**PC O-36:4**

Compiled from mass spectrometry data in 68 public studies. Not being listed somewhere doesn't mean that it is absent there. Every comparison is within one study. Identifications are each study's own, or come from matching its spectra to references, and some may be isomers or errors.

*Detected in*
  blood plasma (Homo sapiens): 7 studies
  blood serum (Homo sapiens): 6 studies
  liver (Mus musculus): 6 studies
  blood serum (Mus musculus): 4 studies
  skeletal muscle (Mus musculus): 3 studies
  cerebral cortex (Mus musculus): 3 studies
  blood serum (Rattus norvegicus): 3 studies
  blood plasma (Rattus norvegicus): 3 studies
  C2C12 cells (Mus musculus): 2 studies
  basal ganglia (Mus musculus): 2 studies
  cerebellum (Mus musculus): 2 studies
  hippocampus (Mus musculus): 2 studies
  hypothalamus (Mus musculus): 2 studies
  medulla (Mus musculus): 2 studies
  midbrain (Mus musculus): 2 studies
  olfactory bulb (Mus musculus): 2 studies
  pons (Mus musculus): 2 studies
  thalamus (Mus musculus): 2 studies
  blood plasma (Mus musculus): 2 studies
  heart (Mus musculus): 2 studies
  lung (Mus musculus): 2 studies
  brain (Mus musculus): 2 studies
  liver (Rattus norvegicus): 2 studies
  blood serum (Bos taurus): 1 study
  blood plasma (Canis lupus familiaris): 1 study
  skeletal muscle (Danio rerio): 1 study
  HEK293 cells (Homo sapiens): 1 study
  urine (Homo sapiens): 1 study
  CD4+ T cells (Homo sapiens): 1 study
  breast milk (Homo sapiens): 1 study
  subcutaneous adipose tissue (Homo sapiens): 1 study
  visceral adipose tissue (Homo sapiens): 1 study
  cerebrospinal fluid (Homo sapiens): 1 study
  liver (Homo sapiens): 1 study
  melanoma xenograft tumor (Homo sapiens with Mus musculus): 1 study
  22Rv1 cells (Homo sapiens): 1 study
  induced pluripotent stem cells (Homo sapiens): 1 study
  pluripotent stem cells (Homo sapiens): 1 study
  definitive endoderm (Homo sapiens): 1 study
  anterior foregut endoderm (Homo sapiens): 1 study
  lung progenitor cells (Homo sapiens): 1 study
  hepatocytes (Homo sapiens): 1 study
  HCT116 cells (Homo sapiens): 1 study
  brain organoids (Homo sapiens): 1 study
  HepG2 cells (Homo sapiens): 1 study
  prostate cell lines (Homo sapiens): 1 study
  A375 cells (Homo sapiens): 1 study
  feces (Homo sapiens): 1 study
  MIA PaCa-2 cells (Homo sapiens): 1 study
  frontal cortex (Homo sapiens): 1 study
  blood (Homo sapiens): 1 study
  adrenal gland (Mus musculus): 1 study
  brown adipose tissue (Mus musculus): 1 study
  ear skin (Mus musculus): 1 study
  eye (Mus musculus): 1 study
  kidney (Mus musculus): 1 study
  small intestine (Mus musculus): 1 study
  testis (Mus musculus): 1 study
  white adipose tissue (Mus musculus): 1 study
  epididymal adipose tissue (Mus musculus): 1 study
  cortical neurons (Mus musculus): 1 study
  retina (Mus musculus): 1 study
  lung (Mus musculus with Mycobacterium tuberculosis): 1 study
  spinal cord (Mus musculus): 1 study
  CD8+ T cells (Mus musculus): 1 study
  mPDAC1 cells (Mus musculus): 1 study
  pancreatic tumor cancer cells (Mus musculus): 1 study
  pancreatic cancer cells (Mus musculus): 1 study
  blood serum (Oncorhynchus mykiss): 1 study
  hippocampus (Rattus norvegicus): 1 study
  gastrocnemius muscle (Rattus norvegicus): 1 study
  heart (Rattus norvegicus): 1 study
  kidney (Rattus norvegicus): 1 study
  lung (Rattus norvegicus): 1 study

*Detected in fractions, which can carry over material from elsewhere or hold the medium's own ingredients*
  endometrial mesenchymal stem cells, culture medium (Homo sapiens): 1 study
  blood plasma, HDL (Homo sapiens): 1 study
  frontal cortex, extracellular vesicles (Homo sapiens): 1 study
  skeletal muscle, mitochondria (Mus musculus): 1 study

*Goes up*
  plasma of mice bearing WM3311 human melanoma xenografts; long-chain triglyceride ketogenic diet vs control diet: 2.2x (n=10)
  plasma of mice bearing WM3311 human melanoma xenografts; LCT-MCT ketogenic diet vs control diet: 2x (n=10)
  plasma of mice bearing WM47 human melanoma xenografts; long-chain triglyceride ketogenic diet vs control diet: 1.5x (n=7)
  blood plasma of B16F10 melanoma-bearing C57BL/6 mice; SCD inhibitor CAY10566 vs vehicle, both on low oleic acid diet: 2.8x (n=6)
  serum of 250-day-old female mice; high fat diet vs control diet, in Chchd10 S55L mutant mice: 1.6x (n=6)
  brain of Plp1-iCKO-Myrf mice; Cre-positive (Myrf loss) vs Cre-negative, 6 weeks after tamoxifen: 1.9x (n=3)
  brain of Plp1-iCKO-Myrf mice; Cre-positive (Myrf loss) vs Cre-negative, 12 weeks after tamoxifen: 1.7x (n=5)
  liver of 8-10 week old male C57BL/6J mice; Fads2 knockout vs wild type: 1.6x (n=3)
  lung of adult female BALB/c mice; 4 weeks after Mycobacterium tuberculosis infection vs uninfected: 1.6x (n=6)
  lung of adult female BALB/c mice; 12 weeks after Mycobacterium tuberculosis infection vs uninfected: 2x (n=5)
  lungs of C57BL/6 mice; influenza infection (1 day) vs uninfected, in wild-type mice: 1.6x (n=5)
  spinal cord of Plp1-iCKO-Myrf mice; Cre-positive (Myrf loss) vs Cre-negative, 12 weeks after tamoxifen: 3x (n=5)
  spinal cord of Plp1-iCKO-Myrf mice; Cre-positive (Myrf loss) vs Cre-negative, 18 weeks after tamoxifen: 2.4x (n=8)
  spinal cord of Plp1-iCKO-Myrf mice; Cre-positive (Myrf loss) vs Cre-negative, 24 weeks after tamoxifen: 1.5x (n=3)
  urine of adult human donors; diabetic kidney disease vs healthy control: 1.7x (n=15)
  white adipose tissue of adult male F344 rats; 8 weeks of endurance training vs sedentary control: 1.8x (n=5)

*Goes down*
  blood plasma of fasted adult Beagle dogs in the tetracosactide study; tetracosactide (25 weeks) vs before treatment: 2.2x (n=6)
  blood plasma of adult human donors; diabetic kidney disease vs healthy control: 1.5x (n=15)
  human iPSC-derived brain organoids; PTEN and TP53 knockout vs wild type, both 4 months old: 2.9x (n=5)
  human iPSC-derived brain organoids; PTEN, TP53, CDKN2A and CDKN2B knockout vs wild type, both 4 months old: 2.3x (n=5)
  activated OT-I CD8+ T cells from mice expanded in culture; phosphoethanolamine (1 day) vs control medium: 6.6x (n=5)
  activated OT-I CD8+ T cells from mice expanded in culture; phosphoethanolamine (3 days) vs control medium: 8.8x (n=5)
  activated OT-I CD8+ T cells from mice expanded in culture; phosphoethanolamine (5 days) vs control medium: 12x (n=5)
  ear skin of 8-10 week old male C57BL/6J mice; Fads2 knockout vs wild type: 2.3x (n=3)
  eye of 8-10 week old male C57BL/6J mice; Fads2 knockout vs wild type: 2.2x (n=3)
  human HCT 116 colon carcinoma cells; outer layer of 3D spheroid vs 2D monolayer: 2.1x (n=4)
  kidney of 8-10 week old male C57BL/6J mice; Fads2 knockout vs wild type: 3.7x (n=3)
  mouse pancreatic ductal adenocarcinoma mPDAC1 cells cultured in RPMI; alpha-eleostearic acid (50 uM, 24 h) vs vehicle, in RPMI: 2.2x (n=3)
  mouse mPDAC1 pancreatic cancer cells cultured in TIFM (tumor interstitial fluid medium); tung oil-BSA vs fatty acid-free BSA, cells in TIFM: 1.5x (n=3)
  small intestine of 8-10 week old male C57BL/6J mice; Fads2 knockout vs wild type: 3.4x (n=3)
  testis of 8-10 week old male C57BL/6J mice; Fads2 knockout vs wild type: 2.6x (n=3)
  urine of adult human donors; Alport syndrome vs diabetic kidney disease: 1.7x (n=15)

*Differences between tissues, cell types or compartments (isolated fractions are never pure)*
  Mus musculus; cerebellum vs cerebral cortex, both 16 weeks old: 6.4x lower (n=16)
  brain regions of 92-week-old wild-type C57BL/6N mice; cerebellum vs cerebral cortex: 1.5x lower (n=16)